## Equus caballus Sepiapterin reductase (SPR) [F7BPB8]

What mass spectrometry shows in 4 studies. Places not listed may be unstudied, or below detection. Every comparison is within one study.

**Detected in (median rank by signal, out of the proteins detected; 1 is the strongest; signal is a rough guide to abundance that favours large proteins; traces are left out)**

- articular cartilage  no. 840 of 3000 (1 study)
- superficial digital flexor tendon  no. 2100 of 4600 (1 study)
- deep digital flexor tendon  no. 2000 of 3900 (1 study)
- common digital extensor tendon  no. 2300 of 3800 (1 study)
- left atrium  no. 2600 of 4500 (1 study)
- left ventricle  no. 2600 of 4500 (1 study)
- myofibroblasts  no. 2200 of 3200 (1 study)
- right atrium  no. 2700 of 4800 (1 study)
- right ventricle  no. 2700 of 4600 (1 study)